== Nradd – Death domain-containing membrane protein NRADD in Mus musculus ==

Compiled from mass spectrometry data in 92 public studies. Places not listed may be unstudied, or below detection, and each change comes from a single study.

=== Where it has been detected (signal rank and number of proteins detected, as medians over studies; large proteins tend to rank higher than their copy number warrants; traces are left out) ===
  hepatoma cells  rank 1600 of 8600 (1 study)
  lung tumor-derived cells  rank 900 of 1800 (1 study)
  pulmonary artery smooth muscle cells  rank 1000 of 2200 (1 study)
  muscle stem cells  rank 1800 of 6900 (1 study)
  skin fibroblasts  rank 1700 of 5400 (1 study)
  MEF cells  rank 1800 of 5100 (1 study)
  CT26 cells  rank 1300 of 2100 (1 study)
  fibroblasts  rank 2600 of 7900 (1 study)
  Hepa 1-6 cells  rank 2300 of 6100 (2 studies, 880 to 3800)
  primary myoblasts  rank 1900 of 4100 (1 study)
  CLU177 cells  rank 1900 of 4100 (1 study)
  Pfa1 cells  rank 2000 of 4100 (1 study)
  embryonic fibroblasts  rank 2600 of 6600 (16 studies, middle half 1600 to 3600)
  granulosa cells  rank 2000 of 3200 (1 study)
  Pfa1 embryonic fibroblasts  rank 1900 of 2800 (1 study)
  lung  rank 3500 of 8400 (5 studies, 2300 to 4300)
  C2C12 myotubes  rank 2400 of 3700 (4 studies, 1300 to 2700)
  lung fibroblasts  rank 3400 of 7100 (1 study)
  NIH-3T3 cells  rank 3300 of 6800 (3 studies, 1700 to 3800)
  tenocytes  rank 3300 of 6200 (1 study)
  embryonic stem cells  rank 3300 of 6200 (10 studies, middle half 2600 to 4200)
  pericytes  rank 3100 of 5000 (1 study)
  cortex  rank 3600 of 6700 (1 study)
  stomach  rank 3900 of 7700 (2 studies, 3400 to 4500)
  glomeruli  rank 4700 of 9700 (1 study)
  kidney glomerulus  rank 4500 of 8800 (1 study)
  hippocampus  rank 4000 of 6800 (1 study)
  anterior presomitic mesoderm  rank 4200 of 7500 (1 study)
  somites  rank 4200 of 7500 (1 study)
  head  rank 3700 of 5800 (1 study)
  cardiac outflow tract  rank 3900 of 6200 (1 study)
  ovary  rank 4100 of 6900 (2 studies, 3500 to 4800)
  mIMCD3 cells  rank 3700 of 5400 (1 study)
  sciatic nerve  rank 4100 of 6700 (4 studies, 1700 to 4900)
  pluripotent stem cells  rank 4300 of 7000 (1 study)
  posterior presomitic mesoderm  rank 4400 of 7400 (1 study)
  glomerulus  rank 4500 of 7200 (2 studies, 4200 to 4800)
  colon  rank 5100 of 8700 (2 studies, 4400 to 5900)
  embryo head  rank 4800 of 7400 (1 study)
  B16-F10 cells  rank 4900 of 7400 (1 study)
  spleen  rank 5200 of 8100 (2 studies)

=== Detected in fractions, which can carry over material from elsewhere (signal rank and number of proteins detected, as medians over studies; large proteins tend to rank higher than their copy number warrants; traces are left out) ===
  embryonic stem cells, cell surface  rank 180 of 1000 (1 study)
  dental epithelium, nucleus  rank 560 of 2000 (1 study)
  hepatic stellate cells, membranes  rank 1100 of 3900 (1 study)

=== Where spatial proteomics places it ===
  plasma membrane  E14TG2a cells

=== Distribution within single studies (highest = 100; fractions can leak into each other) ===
  fractions of neural stem cells: nucleus 100, whole 69, cytosol 36

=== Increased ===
  low-quality vs standard-quality feeder layer, medium at 16 h, in conditioned medium of lethally irradiated mouse 3T3-J2 fibroblast feeder cells: 1.8× (n=3)
  FOXO inhibitor vs none, both under mTOR inhibitor for 5 days, in single pre-implantation mouse embryos: 1.8× (n=4)
  sorafenib vs DMSO, in C2C12 mouse myotubes: 3× (n=3)
  Clpp knockout vs control, both with non-targeting siRNA, in immortalized mouse embryonic fibroblasts: 1.5× (n=3)
  Lsd1 knockout vs wild type, in mouse CCE embryonic stem cells: 1.5× (n=4)
  Lrrc58 siRNA B vs scramble siRNA, in primary hepatocytes isolated from mouse liver, cultured: 1.6× (n=5)
  CCl4 vs olive oil control, in liver of male C57BL/6 mice: 1.8× (n=3)
  hepatocyte-specific Atg7 knockout vs control, in cytoplasmic fraction of livers from 3-month-old C57BL/6 mice: 13×
  4 weeks vs 1 week of age, in spleen of C57BL/6J mice: 1.9× (n=10)

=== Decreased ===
  4 weeks vs 1 week of age, in brain of C57BL/6J mice: quantified only in 1 week (n=9)
  wild-type LSD1 rescue vs Lsd1 knockout, in mouse CCE embryonic stem cells: 1.4× (n=4)
  catalytic-mutant LSD1 (A540E/K662A) rescue vs Lsd1 knockout, in mouse CCE embryonic stem cells: 1.3× (n=4)
  p62 T352A knock-in vs p62 wild type, both with hepatocyte Atg7 knockout, in cytoplasmic fraction of livers from 3-month-old C57BL/6 mice: 8.7×
  lorlatinib vs DMSO, in mouse lung tumor-derived cells expressing Eml4-Alk variant 1: 2.1× (n=4)
  day 21 vs day 7 of osteogenic differentiation, in matrix vesicles isolated from extracellular matrix of MC3T3-E1 mouse osteoblast cultures: 1.5× (n=3)
  BB94 vs DMSO, in conditioned medium of cultured pancreatic cancer cells derived from KPCP mouse tumors: 3.8× (n=3)
  24 h 2D culture of primary hepatocytes vs whole liver, in primary hepatocytes isolated from liver of adult male C57BL/6NTac mice and 2D-cultured vs liver of adult male C57BL/6NTac mice: quantified only in Liver (n=8)
  imiquimod with vehicle gel vs vehicle gel only, in back skin of adult mice: 1.5× (n=6)

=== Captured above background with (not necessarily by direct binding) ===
  ATG7(1) pull-down vs empty vector pull-down, in anti-FLAG pull-downs from Atg7 knockout mouse embryonic fibroblasts: quantified only in ATG7(1) bait (n=3)

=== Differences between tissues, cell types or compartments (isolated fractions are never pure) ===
  nucleus vs cytosol, in mouse neural stem cells: 2.3× higher (n=4)

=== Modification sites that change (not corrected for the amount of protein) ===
  S226 phosphorylation (Q8CJ26): TNF vs untreated, both insulin-stimulated, in mouse 3T3-L1 adipocytes differentiated in culture: 1.7× higher (n=4)